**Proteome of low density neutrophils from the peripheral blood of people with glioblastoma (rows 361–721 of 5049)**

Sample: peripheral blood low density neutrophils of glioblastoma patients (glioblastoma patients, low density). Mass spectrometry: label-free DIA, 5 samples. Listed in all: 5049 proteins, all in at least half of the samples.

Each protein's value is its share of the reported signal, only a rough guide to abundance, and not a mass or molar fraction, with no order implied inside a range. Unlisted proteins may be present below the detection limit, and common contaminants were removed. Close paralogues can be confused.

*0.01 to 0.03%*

| Gene | Description |
| --- | --- |
| ACAP1 | Arf-GAP with coiled-coil, ANK repeat and PH domain-containing protein 1 |
| ACO2 | Aconitate hydratase, mitochondrial |
| ACOT8 | Acyl-coenzyme A thioesterase 8 |
| ACOX1 | Peroxisomal acyl-coenzyme A oxidase 1 |
| ADAM10 | Disintegrin and metalloproteinase domain-containing protein 10 |
| ADH5 | Alcohol dehydrogenase class-3 |
| ADK | Adenosine kinase |
| AK2 | Adenylate kinase 2, mitochondrial |
| AKT1 | RAC-alpha serine/threonine-protein kinase |
| ALDH3B1 | Aldehyde dehydrogenase family 3 member B1 |
| ANP32B | Acidic leucine-rich nuclear phosphoprotein 32 family member B |
| ANP32E | Acidic leucine-rich nuclear phosphoprotein 32 family member E |
| AP1G1 | AP-1 complex subunit gamma-1 |
| AP1M1 | AP-1 complex subunit mu-1 |
| APAF1 | Apoptotic protease-activating factor 1 |
| APBB1IP | Amyloid beta A4 precursor protein-binding family B member 1-interacting protein |
| APEH | Acylamino-acid-releasing enzyme |
| APPL1 | DCC-interacting protein 13-alpha |
| APRT | Adenine phosphoribosyltransferase |
| ARAP1 | Arf-GAP with Rho-GAP domain, ANK repeat and PH domain-containing protein 1 |
| ARCN1 | Coatomer subunit delta |
| ARHGAP1 | Rho GTPase-activating protein 1 |
| ARHGAP25 | Rho GTPase-activating protein 25 |
| ARHGAP4 | Rho GTPase-activating protein 4 |
| ARHGAP45 | Rho GTPase-activating protein 45 |
| ARHGEF6 | Rho guanine nucleotide exchange factor 6 |
| ARL6IP5 | PRA1 family protein 3 |
| ARL8B | ADP-ribosylation factor-like protein 8B |
| ARRB2 | Beta-arrestin-2 |
| ASAH1 | Acid ceramidase |
| ATG7 | Ubiquitin-like modifier-activating enzyme ATG7 |
| ATIC | Bifunctional purine biosynthesis protein ATIC |
| ATP11B | Phospholipid-transporting ATPase IF |
| ATP1A1 | Sodium/potassium-transporting ATPase subunit alpha-1 |
| ATP2A2 | Sarcoplasmic/endoplasmic reticulum calcium ATPase 2 |
| ATP6V1B2 | V-type proton ATPase subunit B, brain isoform |
| BIN2 | Bridging integrator 2 |
| BLVRA | Biliverdin reductase A |
| C3 | Complement C3 |
| C5AR1 | C5a anaphylatoxin chemotactic receptor 1 |
| CA4 | Carbonic anhydrase 4 |
| CAB39 | Calcium-binding protein 39 |
| CAD | Multifunctional protein CAD |
| CBX3 | Chromobox protein homolog 3 |
| CCT2 | T-complex protein 1 subunit beta |
| CCT4 | T-complex protein 1 subunit delta |
| CCT6A | T-complex protein 1 subunit zeta |
| CCT7 | T-complex protein 1 subunit eta |
| CDC37 | Hsp90 co-chaperone Cdc37 |
| CEACAM1 | Cell adhesion molecule CEACAM1 |
| CNDP2 | Cytosolic non-specific dipeptidase |
| COPB1 | Coatomer subunit beta |
| COPB2 | Coatomer subunit beta' |
| COPG1 | Coatomer subunit gamma-1 |
| COPG2 | Coatomer subunit gamma-2 |
| CORO1C | Coronin-1C |
| CPNE2 | Copine-2 |
| CPPED1 | Serine/threonine-protein phosphatase CPPED1 |
| CRISP3 | Cysteine-rich secretory protein 3 |
| CRISPLD2 | Cysteine-rich secretory protein LCCL domain-containing 2 |
| CS | Citrate synthase, mitochondrial |
| CSE1L | Exportin-2 |
| CSK | Tyrosine-protein kinase CSK |
| CSTB | Cystatin-B |
| CTSC | Dipeptidyl peptidase 1 |
| CTSD | Cathepsin D |
| CTSZ | Cathepsin Z |
| CUL2 | Cullin-2 |
| CYB5R3 | NADH-cytochrome b5 reductase 3 |
| CYFIP1 | Cytoplasmic FMR1-interacting protein 1 |
| CYFIP2 | Cytoplasmic FMR1-interacting protein 2 |
| CYP4F3 | Cytochrome P450 4F3 |
| DARS1 | Aspartate--tRNA ligase, cytoplasmic |
| DCTN1 | Dynactin subunit 1 |
| DDB1 | DNA damage-binding protein 1 |
| DDOST | Dolichyl-diphosphooligosaccharide--protein glycosyltransferase 48 kDa subunit |
| DDT | D-dopachrome decarboxylase |
| DDX1 | ATP-dependent RNA helicase DDX1 |
| DDX17 | Probable ATP-dependent RNA helicase DDX17 |
| DDX3Y | ATP-dependent RNA helicase DDX3Y |
| DDX6 | Probable ATP-dependent RNA helicase DDX6 |
| DEF6 | Differentially expressed in FDCP 6 homolog |
| DEK | Protein DEK |
| DHRS7 | Dehydrogenase/reductase SDR family member 7 |
| DHX15 | ATP-dependent RNA helicase DHX15 |
| DIAPH1 | Protein diaphanous homolog 1 |
| DLD | Dihydrolipoyl dehydrogenase, mitochondrial |
| DOCK11 | Dedicator of cytokinesis protein 11 |
| DOCK8 | Dedicator of cytokinesis protein 8 |
| DOK3 | Docking protein 3 |
| DPP3 | Dipeptidyl peptidase 3 |
| DPYSL2 | Dihydropyrimidinase-related protein 2 |
| EEA1 | Early endosome antigen 1 |
| EEF1D | Elongation factor 1-delta |
| EFTUD2 | 116 kDa U5 small nuclear ribonucleoprotein component |
| EIF2S1 | Eukaryotic translation initiation factor 2 subunit 1 |
| EIF3A | Eukaryotic translation initiation factor 3 subunit A |
| EIF5A | Eukaryotic translation initiation factor 5A-1 |
| ELMO1 | Engulfment and cell motility protein 1 |
| ERAP1 | Endoplasmic reticulum aminopeptidase 1 |
| ERLIN2 | Erlin-2 |
| ERP44 | Endoplasmic reticulum resident protein 44 |
| ESD | S-formylglutathione hydrolase |
| ESYT1 | Extended synaptotagmin-1 |
| ETFB | Electron transfer flavoprotein subunit beta |
| EVI2B | Protein EVI2B |
| EXOC1 | Exocyst complex component 1 |
| EXOC6 | Exocyst complex component 6 |
| EZR | Ezrin |
| FABP5 | Fatty acid-binding protein 5 |
| FAH | Fumarylacetoacetase |
| FCAR | Immunoglobulin alpha Fc receptor |
| FCGR3B | Low affinity immunoglobulin gamma Fc region receptor III-B |
| FES | Tyrosine-protein kinase Fes/Fps |
| FGD3 | FYVE, RhoGEF and PH domain-containing protein 3 |
| FKBP5 | Peptidyl-prolyl cis-trans isomerase FKBP5 |
| FLNB | Filamin-B |
| FLNC | Filamin-C |
| FNBP1 | Formin-binding protein 1 |
| FTL | Ferritin light chain |
| FUBP1 | Far upstream element-binding protein 1 |
| GDI1 | Rab GDP dissociation inhibitor alpha |
| GGH | Gamma-glutamyl hydrolase |
| GLIPR2 | Golgi-associated plant pathogenesis-related protein 1 |
| GNAI3 | Guanine nucleotide-binding protein G(i) subunit alpha-3 |
| GNS | N-acetylglucosamine-6-sulfatase |
| GOT1 | Aspartate aminotransferase, cytoplasmic |
| GPD2 | Glycerol-3-phosphate dehydrogenase, mitochondrial |
| GRB2 | Growth factor receptor-bound protein 2 |
| GRK2 | Beta-adrenergic receptor kinase 1 |
| GUSB | Beta-glucuronidase |
| GYS1 | Glycogen [starch] synthase, muscle |
| H1-0 | Histone H1.0 |
| H2AC21 | Histone H2A type 2-B |
| H6PD | GDH/6PGL endoplasmic bifunctional protein |
| HADHA | Trifunctional enzyme subunit alpha, mitochondrial |
| HEXA | Beta-hexosaminidase subunit alpha |
| HEXB | Beta-hexosaminidase subunit beta |
| HLA-A | HLA class I histocompatibility antigen, A alpha chain |
| HNRNPA3 | Heterogeneous nuclear ribonucleoprotein A3 |
| HNRNPH1 | Heterogeneous nuclear ribonucleoprotein H |
| HNRNPH3 | Heterogeneous nuclear ribonucleoprotein H3 |
| HNRNPUL1 | Heterogeneous nuclear ribonucleoprotein U-like protein 1 |
| HSD17B11 | Estradiol 17-beta-dehydrogenase 11 |
| HSD17B12 | Very-long-chain 3-oxoacyl-CoA reductase |
| HSD17B4 | Peroxisomal multifunctional enzyme type 2 |
| HSPA9 | Stress-70 protein, mitochondrial |
| HYOU1 | Hypoxia up-regulated protein 1 |
| IARS1 | Isoleucine--tRNA ligase, cytoplasmic |
| IGHG1 | Immunoglobulin heavy constant gamma 1 |
| IL16 | Pro-interleukin-16 |
| ILF2 | Interleukin enhancer-binding factor 2 |
| ILF3 | Interleukin enhancer-binding factor 3 |
| IMPDH2 | Inosine-5'-monophosphate dehydrogenase 2 |
| KCNAB2 | Voltage-gated potassium channel subunit beta-2 |
| KIF5B | Kinesin-1 heavy chain |
| KPNB1 | Importin subunit beta-1 |
| LAMP1 | Lysosome-associated membrane glycoprotein 1 |
| LAMP2 | Lysosome-associated membrane glycoprotein 2 |
| LARS1 | Leucine--tRNA ligase, cytoplasmic |
| LASP1 | LIM and SH3 domain protein 1 |
| LCP2 | Lymphocyte cytosolic protein 2 |
| LIMS1 | LIM and senescent cell antigen-like-containing domain protein 1 |
| LMAN2 | Vesicular integral-membrane protein VIP36 |
| LRRK2 | Leucine-rich repeat serine/threonine-protein kinase 2 |
| LYN | Tyrosine-protein kinase Lyn |
| MAN2C1 | Alpha-mannosidase 2C1 |
| MAP2K1 | Dual specificity mitogen-activated protein kinase kinase 1 |
| MAPK1 | Mitogen-activated protein kinase 1 |
| MAPK14 | Mitogen-activated protein kinase 14 |
| MARS1 | Methionine--tRNA ligase, cytoplasmic |
| MCEMP1 | Mast cell-expressed membrane protein 1 |
| ME2 | NAD-dependent malic enzyme, mitochondrial |
| MICAL1 | [F-actin]-monooxygenase MICAL1 |
| MIF | Macrophage migration inhibitory factor |
| MME | Neprilysin |
| MOB3A | MOB kinase activator 3A |
| MYADM | Myeloid-associated differentiation marker |
| MYO18A | Unconventional myosin-XVIIIa |
| NADK | NAD kinase |
| NANS | N-acetylneuraminate-9-phosphate synthase |
| NAPA | Alpha-soluble NSF attachment protein |
| NAPRT | Nicotinate phosphoribosyltransferase |
| NARS1 | Asparagine--tRNA ligase, cytoplasmic |
| NBEAL2 | Neurobeachin-like protein 2 |
| NCKAP1L | Nck-associated protein 1-like |
| NIBAN1 | Protein Niban 1 |
| NIT2 | Omega-amidase NIT2 |
| NNT | NAD(P) transhydrogenase, mitochondrial |
| NONO | Non-POU domain-containing octamer-binding protein |
| NPC2 | NPC intracellular cholesterol transporter 2 |
| NPM1 | Nucleophosmin |
| NT5C2 | Cytosolic purine 5'-nucleotidase |
| NUMA1 | Nuclear mitotic apparatus protein 1 |
| ORM1 | Alpha-1-acid glycoprotein 1 |
| OTUB1 | Ubiquitin thioesterase OTUB1 |
| P0DOX6 | Immunoglobulin mu heavy chain |
| PA2G4 | Proliferation-associated protein 2G4 |
| PABPC1 | Polyadenylate-binding protein 1 |
| PACSIN2 | Protein kinase C and casein kinase substrate in neurons protein 2 |
| PAFAH1B1 | Platelet-activating factor acetylhydrolase IB subunit beta |
| PAICS | Bifunctional phosphoribosylaminoimidazole carboxylase/phosphoribosylaminoimidazole succinocarboxamide synthetase |
| PARK7 | Parkinson disease protein 7 |
| PCBP2 | Poly(rC)-binding protein 2 |
| PCMT1 | Protein-L-isoaspartate(D-aspartate) O-methyltransferase |
| PDCD4 | Programmed cell death protein 4 |
| PDS5B | Sister chromatid cohesion protein PDS5 homolog B |
| PDXK | Pyridoxal kinase |
| PEBP1 | Phosphatidylethanolamine-binding protein 1 |
| PFKFB2 | 6-phosphofructo-2-kinase/fructose-2,6-bisphosphatase 2 |
| PHB2 | Prohibitin-2 |
| PLCB2 | 1-phosphatidylinositol 4,5-bisphosphate phosphodiesterase beta-2 |
| PLEK | Pleckstrin |
| PLIN3 | Perilipin-3 |
| PLS1 | Plastin-1 |
| PLSCR1 | Phospholipid scramblase 1 |
| PML | Protein PML |
| PPM1B | Protein phosphatase 1B |
| PPM1F | Protein phosphatase 1F |
| PPP1CA | Serine/threonine-protein phosphatase PP1-alpha catalytic subunit |
| PPP1R12A | Protein phosphatase 1 regulatory subunit 12A |
| PPP2CB | Serine/threonine-protein phosphatase 2A catalytic subunit beta isoform |
| PPP2R1A | Serine/threonine-protein phosphatase 2A 65 kDa regulatory subunit A alpha isoform |
| PPP2R5A | Serine/threonine-protein phosphatase 2A 56 kDa regulatory subunit alpha isoform |
| PRCP | Lysosomal Pro-X carboxypeptidase |
| PRDX3 | Thioredoxin-dependent peroxide reductase, mitochondrial |
| PREP | Prolyl endopeptidase |
| PREX1 | Phosphatidylinositol 3,4,5-trisphosphate-dependent Rac exchanger 1 protein |
| PRKAR1A | cAMP-dependent protein kinase type I-alpha regulatory subunit |
| PRKCB | Protein kinase C beta type |
| PRPF8 | Pre-mRNA-processing-splicing factor 8 |
| PSMA2 | Proteasome subunit alpha type-2 |
| PSMA4 | Proteasome subunit alpha type-4 |
| PSMB2 | Proteasome subunit beta type-2 |
| PSMB8 | Proteasome subunit beta type-8 |
| PSMC2 | 26S proteasome regulatory subunit 7 |
| PSMC3 | 26S proteasome regulatory subunit 6A |
| PSMD1 | 26S proteasome non-ATPase regulatory subunit 1 |
| PSMD2 | 26S proteasome non-ATPase regulatory subunit 2 |
| PSMD3 | 26S proteasome non-ATPase regulatory subunit 3 |
| PSMD6 | 26S proteasome non-ATPase regulatory subunit 6 |
| PSME2 | Proteasome activator complex subunit 2 |
| PSPC1 | Paraspeckle component 1 |
| PTBP1 | Polypyrimidine tract-binding protein 1 |
| PTGES3 | Prostaglandin E synthase 3 |
| PTK2B | Protein-tyrosine kinase 2-beta |
| PTPA | Serine/threonine-protein phosphatase 2A activator |
| PTPN12 | Tyrosine-protein phosphatase non-receptor type 12 |
| PYCARD | Apoptosis-associated speck-like protein containing a CARD |
| RAB10 | Ras-related protein Rab-10 |
| RAB14 | Ras-related protein Rab-14 |
| RAB21 | Ras-related protein Rab-21 |
| RAB2A | Ras-related protein Rab-2A |
| RAB31 | Ras-related protein Rab-31 |
| RAB3D | Ras-related protein Rab-3D |
| RAB6A | Ras-related protein Rab-6A |
| RACK1 | Small ribosomal subunit protein RACK1 |
| RALB | Ras-related protein Ral-B |
| RALY | RNA-binding protein Raly |
| RARS1 | Arginine--tRNA ligase, cytoplasmic |
| RASAL3 | RAS protein activator like-3 |
| RBMX | RNA-binding motif protein, X chromosome |
| RCSD1 | CapZ-interacting protein |
| RNH1 | Ribonuclease inhibitor |
| RP2 | Protein XRP2 |
| RPL13 | Large ribosomal subunit protein eL13 |
| RPL27A | Large ribosomal subunit protein uL15 |
| RPL4 | Large ribosomal subunit protein uL4 |
| RPL7 | Large ribosomal subunit protein uL30 |
| RPL7A | Large ribosomal subunit protein eL8 |
| RPN2 | Dolichyl-diphosphooligosaccharide--protein glycosyltransferase subunit 2 |
| RPS16 | Small ribosomal subunit protein uS9 |
| RPS25 | Small ribosomal subunit protein eS25 |
| RPS3 | Small ribosomal subunit protein uS3 |
| RPS3A | Small ribosomal subunit protein eS1 |
| RPS4X | Small ribosomal subunit protein eS4, X isoform |
| RPS6 | Small ribosomal subunit protein eS6 |
| RPS8 | Small ribosomal subunit protein eS8 |
| RPS9 | Small ribosomal subunit protein uS4 |
| RUVBL1 | RuvB-like 1 |
| RUVBL2 | RuvB-like 2 |
| S100P | Protein S100-P |
| SACM1L | Phosphatidylinositol-3-phosphatase SAC1 |
| SAMD9 | Sterile alpha motif domain-containing protein 9 |
| SARS1 | Serine--tRNA ligase, cytoplasmic |
| SEPTIN7 | Septin-7 |
| SEPTIN9 | Septin-9 |
| SH3BGRL3 | SH3 domain-binding glutamic acid-rich-like protein 3 |
| SH3KBP1 | SH3 domain-containing kinase-binding protein 1 |
| SIRPA | Tyrosine-protein phosphatase non-receptor type substrate 1 |
| SKAP2 | Src kinase-associated phosphoprotein 2 |
| SLC25A24 | Mitochondrial adenyl nucleotide antiporter SLC25A24 |
| SLC25A3 | Solute carrier family 25 member 3 |
| SLC2A3 | Solute carrier family 2, facilitated glucose transporter member 3 |
| SLC44A2 | Choline transporter-like protein 2 |
| SLK | STE20-like serine/threonine-protein kinase |
| SMC1A | Structural maintenance of chromosomes protein 1A |
| SMCHD1 | Structural maintenance of chromosomes flexible hinge domain-containing protein 1 |
| SND1 | Staphylococcal nuclease domain-containing protein 1 |
| SNRNP200 | U5 small nuclear ribonucleoprotein 200 kDa helicase |
| SNX27 | Sorting nexin-27 |
| SNX3 | Sorting nexin-3 |
| SOD2 | Superoxide dismutase [Mn], mitochondrial |
| SRRT | Serrate RNA effector molecule homolog |
| SRSF1 | Serine/arginine-rich splicing factor 1 |
| SRSF2 | Serine/arginine-rich splicing factor 2 |
| SRSF3 | Serine/arginine-rich splicing factor 3 |
| ST13 | Hsc70-interacting protein |
| STAT3 | Signal transducer and activator of transcription 3 |
| STEAP4 | Metalloreductase STEAP4 |
| STK10 | Serine/threonine-protein kinase 10 |
| STK26 | Serine/threonine-protein kinase 26 |
| STK4 | Serine/threonine-protein kinase 4 |
| STX7 | Syntaxin-7 |
| SUB1 | Activated RNA polymerase II transcriptional coactivator p15 |
| SULT1A1 | Sulfotransferase 1A1 |
| SUN2 | SUN domain-containing protein 2 |
| SYNCRIP | Heterogeneous nuclear ribonucleoprotein Q |
| SYTL1 | Synaptotagmin-like protein 1 |
| TAGLN2 | Transgelin-2 |
| TARS1 | Threonine--tRNA ligase 1, cytoplasmic |
| TBCA | Tubulin-specific chaperone A |
| TCN1 | Transcobalamin-1 |
| TCP1 | T-complex protein 1 subunit alpha |
| TF | Serotransferrin |
| TKFC | Triokinase/FMN cyclase |
| TMOD3 | Tropomodulin-3 |
| TMPO | Lamina-associated polypeptide 2, isoforms beta/gamma |
| TOP2B | DNA topoisomerase 2-beta |
| TPM1 | Tropomyosin alpha-1 chain |
| TPP1 | Tripeptidyl-peptidase 1 |
| TPP2 | Tripeptidyl-peptidase 2 |
| TPR | Nucleoprotein TPR |
| TRAP1 | Heat shock protein 75 kDa, mitochondrial |
| TSN | Translin |
| TSPO | Translocator protein |
| TTLL12 | Tubulin--tyrosine ligase-like protein 12 |
| TUBA4A | Tubulin alpha-4A chain |
| TUFM | Elongation factor Tu, mitochondrial |
| TXNRD1 | Thioredoxin reductase 1, cytoplasmic |
| UBA6 | Ubiquitin-like modifier-activating enzyme 6 |
| UBE2L3 | Ubiquitin-conjugating enzyme E2 L3 |
| UBE2N | Ubiquitin-conjugating enzyme E2 N |
| UBE2V1 | Ubiquitin-conjugating enzyme E2 variant 1 |
| UBR4 | E3 ubiquitin-protein ligase UBR4 |
| USO1 | General vesicular transport factor p115 |
| USP5 | Ubiquitin carboxyl-terminal hydrolase 5 |
| USP9X | Ubiquitin carboxyl-terminal hydrolase 9X |
| VARS1 | Valine--tRNA ligase |
| VAV1 | Proto-oncogene vav |
| VNN1 | Pantetheinase |
| VNN2 | Pantetheine hydrolase VNN2 |
| VPS26A | Vacuolar protein sorting-associated protein 26A |
| VPS4B | Vacuolar protein sorting-associated protein 4B |
| WARS1 | Tryptophan--tRNA ligase, cytoplasmic |
| WAS | Actin nucleation-promoting factor WAS |
| XPO1 | Exportin-1 |
| YARS1 | Tyrosine--tRNA ligase, cytoplasmic |
| YWHAH | 14-3-3 protein eta |
| YWHAQ | 14-3-3 protein theta |
| ZYX | Zyxin |